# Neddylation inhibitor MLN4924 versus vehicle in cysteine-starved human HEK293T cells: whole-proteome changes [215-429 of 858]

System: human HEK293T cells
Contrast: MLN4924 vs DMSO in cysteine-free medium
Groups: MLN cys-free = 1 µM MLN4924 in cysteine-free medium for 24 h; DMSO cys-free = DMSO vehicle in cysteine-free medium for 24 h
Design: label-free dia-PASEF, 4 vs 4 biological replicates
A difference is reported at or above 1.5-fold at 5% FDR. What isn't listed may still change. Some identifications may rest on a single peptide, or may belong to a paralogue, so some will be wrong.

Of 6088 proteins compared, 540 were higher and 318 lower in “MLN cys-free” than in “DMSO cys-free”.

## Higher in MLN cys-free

| symbol | accession | protein | fold | same direction in |
| --- | --- | --- | --- | --- |
| DTL | Q9NZJ0 | Denticleless protein homolog | 2.5× | 4/4 |
| CYTH1 | Q15438 | Cytohesin-1 | 2.5× | 4/4 |
| POFUT1 | Q9H488 | GDP-fucose protein O-fucosyltransferase 1 | 2.5× | 4/4 |
| ZNF395 | Q9H8N7 | Zinc finger protein 395 | 2.5× | 4/4 |
| GNPNAT1 | Q96EK6 | Glucosamine 6-phosphate N-acetyltransferase | 2.5× | 4/4 |
| SMARCD1 | Q96GM5 | SWI/SNF-related matrix-associated actin-dependent regulator of chromatin subfamily D member 1 | 2.5× | 4/4 |
| MIS18A | Q9NYP9 | Protein Mis18-alpha | 2.5× | 4/4 |
| LYN | P07948 | Tyrosine-protein kinase Lyn | 2.5× | 4/4 |
| AURKA | O14965 | Aurora kinase A | 2.5× | 4/4 |
| RTN3 | O95197 | Reticulon-3 | 2.5× | 4/4 |
| GTSE1 | Q9NYZ3 | G2 and S phase-expressed protein 1 | 2.5× | 4/4 |
| TTLL4 | Q14679 | Tubulin monoglutamylase TTLL4 | 2.5× | 4/4 |
| VPS26A | O75436 | Vacuolar protein sorting-associated protein 26A | 2.5× | 4/4 |
| GSR | P00390 | Glutathione reductase, mitochondrial | 2.4× | 4/4 |
| TPX2 | Q9ULW0 | Targeting protein for Xklp2 | 2.4× | 4/4 |
| INCENP | Q9NQS7 | Inner centromere protein | 2.4× | 4/4 |
| MCM7 | P33993 | DNA replication licensing factor MCM7 | 2.4× | 4/4 |
| SEC61A1 | P61619 | Protein transport protein Sec61 subunit alpha isoform 1 | 2.4× | 3/3 |
| CENPF | P49454 | Centromere protein F | 2.4× | 4/4 |
| CIR1 | Q86X95 | Corepressor interacting with RBPJ 1 | 2.4× | 4/4 |
| USP37 | Q86T82 | Ubiquitin carboxyl-terminal hydrolase 37 | 2.4× | 4/4 |
| NUDT21 | O43809 | Cleavage and polyadenylation specificity factor subunit 5 | 2.4× | 4/4 |
| FZR1 | Q9UM11 | Fizzy-related protein homolog | 2.4× | 4/4 |
| KIF24 | Q5T7B8 | Kinesin-like protein KIF24 | 2.4× | 4/4 |
| CDCA8 | Q53HL2 | Borealin | 2.4× | 4/4 |
| MAFF | Q9ULX9 | Transcription factor MafF | 2.4× | 4/4 |
| IMP3 | Q9NV31 | U3 small nucleolar ribonucleoprotein protein IMP3 | 2.4× | 4/4 |
| FBXO38 | Q6PIJ6 | F-box only protein 38 | 2.4× | 4/4 |
| ARHGAP19 | Q14CB8 | Rho GTPase-activating protein 19 | 2.4× | 4/4 |
| GANAB | Q14697 | Neutral alpha-glucosidase AB | 2.3× | 4/4 |
| GGA2 | Q9UJY4 | ADP-ribosylation factor-binding protein GGA2 | 2.3× | 4/4 |
| DDA1 | Q9BW61 | DET1- and DDB1-associated protein 1 | 2.3× | 4/4 |
| ARF6 | P62330 | ADP-ribosylation factor 6 | 2.3× | 4/4 |
| ARPC4 | P59998 | Actin-related protein 2/3 complex subunit 4 | 2.3× | 4/4 |
| CDC20 | Q12834 | Cell division cycle protein 20 homolog | 2.3× | 4/4 |
| COX6C | P09669 | Cytochrome c oxidase subunit 6C | 2.3× | 4/4 |
| MRPS16 | Q9Y3D3 | Small ribosomal subunit protein bS16m | 2.3× | 4/4 |
| PPP1R35 | Q8TAP8 | Protein phosphatase 1 regulatory subunit 35 | 2.3× | 4/4 |
| ATAT1 | Q5SQI0 | Alpha-tubulin N-acetyltransferase 1 | 2.3× | 4/4 |
| PLOD1 | Q02809 | Procollagen-lysine,2-oxoglutarate 5-dioxygenase 1 | 2.3× | 4/4 |
| NUP205 | Q92621 | Nuclear pore complex protein Nup205 | 2.3× | 4/4 |
| BTRC | Q9Y297 | F-box/WD repeat-containing protein 1A | 2.3× | 4/4 |
| LACTB2 | Q53H82 | Endoribonuclease LACTB2 | 2.3× | 4/4 |
| MCM5 | P33992 | DNA replication licensing factor MCM5 | 2.3× | 4/4 |
| GBA1 | P04062 | Lysosomal acid glucosylceramidase | 2.3× | 4/4 |
| RHOA | P61586 | Transforming protein RhoA | 2.3× | 4/4 |
| TXNRD1 | Q16881 | Thioredoxin reductase 1, cytoplasmic | 2.2× | 4/4 |
| CDCA5 | Q96FF9 | Sororin | 2.2× | 4/4 |
| PER1 | O15534 | Period circadian protein homolog 1 | 2.2× | 4/4 |
| ANLN | Q9NQW6 | Anillin | 2.2× | 4/4 |
| AXIN1 | O15169 | Axin-1 | 2.2× | 4/4 |
| TPRN | Q4KMQ1 | Taperin | 2.2× | 4/4 |
| PHF13 | Q86YI8 | PHD finger protein 13 | 2.2× | 4/4 |
| PRKAR1A | P10644 | cAMP-dependent protein kinase type I-alpha regulatory subunit | 2.2× | 4/4 |
| NKAP | Q8N5F7 | NF-kappa-B-activating protein | 2.2× | 4/4 |
| MITF | O75030 | Microphthalmia-associated transcription factor | 2.2× | 4/4 |
| KIF20A | O95235 | Kinesin-like protein KIF20A | 2.2× | 4/4 |
| ZNF576 | Q9H609 | Zinc finger protein 576 | 2.2× | 4/4 |
| DCUN1D5 | Q9BTE7 | DCN1-like protein 5 | 2.2× | 4/4 |
| TGIF2 | Q9GZN2 | Homeobox protein TGIF2 | 2.2× | 4/4 |
| MEN1 | O00255 | Menin | 2.2× | 4/4 |
| RAB14 | P61106 | Ras-related protein Rab-14 | 2.2× | 4/4 |
| RAB10 | P61026 | Ras-related protein Rab-10 | 2.2× | 4/4 |
| CDC23 | Q9UJX2 | Cell division cycle protein 23 homolog | 2.2× | 4/4 |
| REST | Q13127 | RE1-silencing transcription factor | 2.2× | 4/4 |
| ARF4 | P18085 | ADP-ribosylation factor 4 | 2.2× | 4/4 |
| RAB1A | P62820 | Ras-related protein Rab-1A | 2.2× | 4/4 |
| ZNF275 | Q9NSD4 | Zinc finger protein 275 | 2.2× | 4/4 |
| GMPPB | Q9Y5P6 | Mannose-1-phosphate guanylyltransferase catalytic subunit beta | 2.2× | 4/4 |
| PPP1CB | P62140 | Serine/threonine-protein phosphatase PP1-beta catalytic subunit | 2.2× | 4/4 |
| CKAP2L | Q8IYA6 | Cytoskeleton-associated protein 2-like | 2.2× | 4/4 |
| ZBTB8OS | Q8IWT0 | Protein archease | 2.2× | 4/4 |
| CCNB2 | O95067 | G2/mitotic-specific cyclin-B2 | 2.1× | 4/4 |
| CHID1 | Q9BWS9 | Chitinase domain-containing protein 1 | 2.1× | 4/4 |
| GCLC | P48506 | Glutamate--cysteine ligase catalytic subunit | 2.1× | 4/4 |
| BET1 | O15155 | BET1 homolog | 2.1× | 4/4 |
| BRME1 | Q0VDD7 | Break repair meiotic recombinase recruitment factor 1 | 2.1× | 4/4 |
| SAP30L | Q9HAJ7 | Histone deacetylase complex subunit SAP30L | 2.1× | 4/4 |
| RAB8A | P61006 | Ras-related protein Rab-8A | 2.1× | 4/4 |
| UBE2C | O00762 | Ubiquitin-conjugating enzyme E2 C | 2.1× | 4/4 |
| WDR82 | Q6UXN9 | WD repeat-containing protein 82 | 2.1× | 4/4 |
| NEO1 | Q92859 | Neogenin | 2.1× | 4/4 |
| NCAPG2 | Q86XI2 | Condensin-2 complex subunit G2 | 2.1× | 4/4 |
| ATP6V0D1 | P61421 | V-type proton ATPase subunit d 1 | 2.1× | 4/4 |
| STIL | Q15468 | SCL-interrupting locus protein | 2.1× | 4/4 |
| ACLY | P53396 | ATP-citrate synthase | 2.1× | 4/4 |
| ATF3 | P18847 | Cyclic AMP-dependent transcription factor ATF-3 | 2.1× | 4/4 |
| PPP1R15B | Q5SWA1 | Protein phosphatase 1 regulatory subunit 15B | 2.1× | 4/4 |
| EMC4 | Q5J8M3 | ER membrane protein complex subunit 4 | 2.1× | 4/4 |
| TSPYL2 | Q9H2G4 | Testis-specific Y-encoded-like protein 2 | 2.1× | 4/4 |
| KLHL9 | Q9P2J3 | Kelch-like protein 9 | 2.1× | 3/3 |
| NUP155 | O75694 | Nuclear pore complex protein Nup155 | 2.1× | 4/4 |
| RAB5C | P51148 | Ras-related protein Rab-5C | 2.1× | 4/4 |
| DCAF1 | Q9Y4B6 | DDB1- and CUL4-associated factor 1 | 2.1× | 4/4 |
| PREB | Q9HCU5 | Guanine nucleotide-exchange factor SEC12 | 2.1× | 4/4 |
| FAM219A | Q8IW50 | Protein FAM219A | 2.1× | 4/4 |
| PLOD3 | O60568 | Multifunctional procollagen lysine hydroxylase and glycosyltransferase LH3 | 2.1× | 4/4 |
| DCAF7 | P61962 | DDB1- and CUL4-associated factor 7 | 2.1× | 4/4 |
| TICRR | Q7Z2Z1 | Treslin | 2.1× | 4/4 |
| NUP133 | Q8WUM0 | Nuclear pore complex protein Nup133 | 2× | 4/4 |
| TMEM109 | Q9BVC6 | Voltage-gated monoatomic cation channel TMEM109 | 2× | 4/4 |
| CKAP2 | Q8WWK9 | Cytoskeleton-associated protein 2 | 2× | 4/4 |
| ARL1 | P40616 | ADP-ribosylation factor-like protein 1 | 2× | 4/4 |
| TFAP4 | Q01664 | Transcription factor AP-4 | 2× | 4/4 |
| HDAC2 | Q92769 | Histone deacetylase 2 | 2× | 4/4 |
| SNRPD1 | P62314 | Small nuclear ribonucleoprotein Sm D1 | 2× | 4/4 |
| HRAS | P01112 | GTPase HRas | 2× | 4/4 |

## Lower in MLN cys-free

| gene | accession | protein | fold | same direction in |
| --- | --- | --- | --- | --- |
| PBX2 | P40425 | Pre-B-cell leukemia transcription factor 2 | 1.9× | 4/4 |
| RALBP1 | Q15311 | RalA-binding protein 1 | 1.9× | 4/4 |
| KDM6A | O15550 | Lysine-specific demethylase 6A | 1.9× | 4/4 |
| NAV1 | Q8NEY1 | Neuron navigator 1 | 1.9× | 4/4 |
| TOPORS | Q9NS56 | E3 ubiquitin-protein ligase Topors | 1.9× | 4/4 |
| TFAM | Q00059 | Transcription factor A, mitochondrial | 1.9× | 4/4 |
| TLE1 | Q04724 | Transducin-like enhancer protein 1 | 1.9× | 4/4 |
| DTNA | Q9Y4J8 | Dystrobrevin alpha | 1.9× | 4/4 |
| PTER | Q96BW5 | N-acetyltaurine hydrolase | 1.9× | 4/4 |
| PYURF | Q96I23 | Protein preY, mitochondrial | 1.9× | 4/4 |
| GPC6 | Q9Y625 | Glypican-6 | 1.9× | 4/4 |
| OXLD1 | Q5BKU9 | Oxidoreductase-like domain-containing protein 1 | 1.9× | 4/4 |
| GOLGA5 | Q8TBA6 | Golgin subfamily A member 5 | 1.9× | 4/4 |
| CARMIL2 | Q6F5E8 | Capping protein, Arp2/3 and myosin-I linker protein 2 | 1.8× | 4/4 |
| AGK | Q53H12 | Acylglycerol kinase, mitochondrial | 1.8× | 4/4 |
| HOMER2 | Q9NSB8 | Homer protein homolog 2 | 1.8× | 4/4 |
| AMOTL1 | Q8IY63 | Angiomotin-like protein 1 | 1.8× | 4/4 |
| DLAT | P10515 | Dihydrolipoyllysine-residue acetyltransferase component of pyruvate dehydrogenase complex, mitochondrial | 1.8× | 4/4 |
| ZNF280D | Q6N043 | Zinc finger protein 280D | 1.8× | 4/4 |
| ARID2 | Q68CP9 | AT-rich interactive domain-containing protein 2 | 1.8× | 4/4 |
| CADM1 | Q9BY67 | Cell adhesion molecule 1 | 1.8× | 4/4 |
| BCOR | Q6W2J9 | BCL-6 corepressor | 1.8× | 4/4 |
| POLA1 | P09884 | DNA polymerase alpha catalytic subunit | 1.8× | 4/4 |
| TIMM8A | O60220 | Mitochondrial import inner membrane translocase subunit Tim8 A | 1.8× | 4/4 |
| CUX2 | O14529 | Homeobox protein cut-like 2 | 1.8× | 4/4 |
| FBN2 | P35556 | Fibrillin-2 | 1.8× | 4/4 |
| RLIG1 | Q8N999 | RNA ligase 1 | 1.8× | 4/4 |
| CACNA2D1 | P54289 | Voltage-dependent calcium channel subunit alpha-2/delta-1 | 1.8× | 4/4 |
| EEF2K | O00418 | Eukaryotic elongation factor 2 kinase | 1.8× | 4/4 |
| HEATR3 | Q7Z4Q2 | HEAT repeat-containing protein 3 | 1.8× | 4/4 |
| FAM229B | Q4G0N7 | Protein FAM229B | 1.8× | 4/4 |
| SLC19A1 | P41440 | Reduced folate transporter | 1.8× | 4/4 |
| ZFP90 | Q8TF47 | Zinc finger protein 90 homolog | 1.8× | 4/4 |
| SDF4 | Q9BRK5 | 45 kDa calcium-binding protein | 1.8× | 4/4 |
| CTIF | O43310 | CBP80/20-dependent translation initiation factor | 1.8× | 4/4 |
| WDR44 | Q5JSH3 | WD repeat-containing protein 44 | 1.8× | 4/4 |
| CRACR2A | Q9BSW2 | EF-hand calcium-binding domain-containing protein 4B | 1.8× | 4/4 |
| DNMT1 | P26358 | DNA (cytosine-5)-methyltransferase 1 | 1.8× | 4/4 |
| STK10 | O94804 | Serine/threonine-protein kinase 10 | 1.8× | 4/4 |
| TMOD2 | Q9NZR1 | Tropomodulin-2 | 1.8× | 4/4 |
| KLRG2 | A4D1S0 | Killer cell lectin-like receptor subfamily G member 2 | 1.8× | 4/4 |
| ACADM | P11310 | Medium-chain specific acyl-CoA dehydrogenase, mitochondrial | 1.8× | 4/4 |
| JMY | Q8N9B5 | Junction-mediating and -regulatory protein | 1.7× | 4/4 |
| DNAJC14 | Q6Y2X3 | DnaJ homolog subfamily C member 14 | 1.7× | 3/3 |
| PBX1 | P40424 | Pre-B-cell leukemia transcription factor 1 | 1.7× | 4/4 |
| H1-0 | P07305 | Histone H1.0 | 1.7× | 4/4 |
| NCR3LG1 | Q68D85 | Natural cytotoxicity triggering receptor 3 ligand 1 | 1.7× | 4/4 |
| DNAJC2 | Q99543 | DnaJ homolog subfamily C member 2 | 1.7× | 4/4 |
| TRIP11 | Q15643 | Thyroid receptor-interacting protein 11 | 1.7× | 4/4 |
| ATF7IP | Q6VMQ6 | Activating transcription factor 7-interacting protein 1 | 1.7× | 4/4 |
| NCOA5 | Q9HCD5 | Nuclear receptor coactivator 5 | 1.7× | 4/4 |
| RSBN1L | Q6PCB5 | Lysine-specific demethylase RSBN1L | 1.7× | 4/4 |
| NOM1 | Q5C9Z4 | Nucleolar MIF4G domain-containing protein 1 | 1.7× | 4/4 |
| LAP3 | P28838 | Cytosol aminopeptidase | 1.7× | 4/4 |
| TRIAP1 | O43715 | TP53-regulated inhibitor of apoptosis 1 | 1.7× | 4/4 |
| SAMD13 | Q5VXD3 | Sterile alpha motif domain-containing protein 13 | 1.7× | 4/4 |
| TMOD1 | P28289 | Tropomodulin-1 | 1.7× | 4/4 |
| APP | P05067 | Amyloid-beta precursor protein | 1.7× | 4/4 |
| HIBADH | P31937 | 3-hydroxyisobutyrate dehydrogenase, mitochondrial | 1.7× | 4/4 |
| ZNF771 | Q7L3S4 | Zinc finger protein 771 | 1.7× | 4/4 |
| PCK2 | Q16822 | Phosphoenolpyruvate carboxykinase [GTP], mitochondrial | 1.7× | 4/4 |
| IRF3 | Q14653 | Interferon regulatory factor 3 | 1.7× | 4/4 |
| SPRY1 | O43609 | Protein sprouty homolog 1 | 1.7× | 4/4 |
| CCAR1 | Q8IX12 | Cell division cycle and apoptosis regulator protein 1 | 1.7× | 4/4 |
| TPP2 | P29144 | Tripeptidyl-peptidase 2 | 1.7× | 4/4 |
| TXN2 | Q99757 | Thioredoxin, mitochondrial | 1.7× | 4/4 |
| KIAA1217 | Q5T5P2 | Sickle tail protein homolog | 1.7× | 4/4 |
| QRICH1 | Q2TAL8 | Transcriptional regulator QRICH1 | 1.7× | 4/4 |
| HDAC5 | Q9UQL6 | Histone deacetylase 5 | 1.7× | 4/4 |
| MRPL52 | Q86TS9 | Large ribosomal subunit protein mL52 | 1.7× | 4/4 |
| MRPL54 | Q6P161 | Large ribosomal subunit protein mL54 | 1.7× | 4/4 |
| HSPD1 | P10809 | 60 kDa heat shock protein, mitochondrial | 1.7× | 4/4 |
| CPLX1 | O14810 | Complexin-1 | 1.7× | 4/4 |
| ZNHIT6 | Q9NWK9 | Box C/D snoRNA protein 1 | 1.7× | 4/4 |
| PPDPF | Q9H3Y8 | Pancreatic progenitor cell differentiation and proliferation factor | 1.7× | 3/3 |
| LBH | Q53QV2 | Protein LBH | 1.7× | 4/4 |
| RELCH | Q9P260 | RAB11-binding protein RELCH | 1.7× | 4/4 |
| KTN1 | Q86UP2 | Kinectin | 1.7× | 4/4 |
| SEC24B | O95487 | Protein transport protein Sec24B | 1.7× | 4/4 |
| NDUFS1 | P28331 | NADH-ubiquinone oxidoreductase 75 kDa subunit, mitochondrial | 1.7× | 4/4 |
| NFU1 | Q9UMS0 | NFU1 iron-sulfur cluster scaffold homolog, mitochondrial | 1.7× | 4/4 |
| GLCCI1 | Q86VQ1 | Glucocorticoid-induced transcript 1 protein | 1.7× | 4/4 |
| TTI2 | Q6NXR4 | TELO2-interacting protein 2 | 1.7× | 4/4 |
| ZFHX4 | Q86UP3 | Zinc finger homeobox protein 4 | 1.7× | 4/4 |
| MRPL2 | Q5T653 | Large ribosomal subunit protein uL2m | 1.6× | 4/4 |
| NUCB1 | Q02818 | Nucleobindin-1 | 1.6× | 4/4 |
| ACAT1 | P24752 | Acetyl-CoA acetyltransferase, mitochondrial | 1.6× | 4/4 |
| CHMP7 | Q8WUX9 | Charged multivesicular body protein 7 | 1.6× | 4/4 |
| SRSF12 | Q8WXF0 | Serine/arginine-rich splicing factor 12 | 1.6× | 4/4 |
| CHCHD2 | Q9Y6H1 | Coiled-coil-helix-coiled-coil-helix domain-containing protein 2 | 1.6× | 4/4 |
| PABIR1 | Q96E09 | PPP2R1A-PPP2R2A-interacting phosphatase regulator 1 | 1.6× | 4/4 |
| PCSK1N | Q9UHG2 | ProSAAS | 1.6× | 4/4 |
| EVI5 | O60447 | Ecotropic viral integration site 5 protein homolog | 1.6× | 4/4 |
| MRPL49 | Q13405 | Large ribosomal subunit protein mL49 | 1.6× | 4/4 |
| ZNF609 | O15014 | Zinc finger protein 609 | 1.6× | 4/4 |
| SPARC | P09486 | SPARC | 1.6× | 4/4 |
| FAM234A | Q9H0X4 | Protein FAM234A | 1.6× | 4/4 |
| DNAJC11 | Q9NVH1 | DnaJ homolog subfamily C member 11 | 1.6× | 4/4 |
| CMC4 | P56277 | Cx9C motif-containing protein 4 | 1.6× | 4/4 |
| FUOM | A2VDF0 | Fucose mutarotase | 1.6× | 3/3 |
| FBLN1 | P23142 | Fibulin-1 | 1.6× | 4/4 |
| RFX1 | P22670 | MHC class II regulatory factor RFX1 | 1.6× | 4/4 |
| NAF1 | Q96HR8 | H/ACA ribonucleoprotein complex non-core subunit NAF1 | 1.6× | 4/4 |
| CHORDC1 | Q9UHD1 | Cysteine and histidine-rich domain-containing protein 1 | 1.6× | 4/4 |
| TDP1 | Q9NUW8 | Tyrosyl-DNA phosphodiesterase 1 | 1.6× | 4/4 |
| TPPP3 | Q9BW30 | Tubulin polymerization-promoting protein family member 3 | 1.6× | 4/4 |
| NDUFA3 | O95167 | NADH dehydrogenase [ubiquinone] 1 alpha subcomplex subunit 3 | 1.6× | 4/4 |
| COX16 | Q9P0S2 | Cytochrome c oxidase assembly protein COX16 homolog, mitochondrial | 1.6× | 4/4 |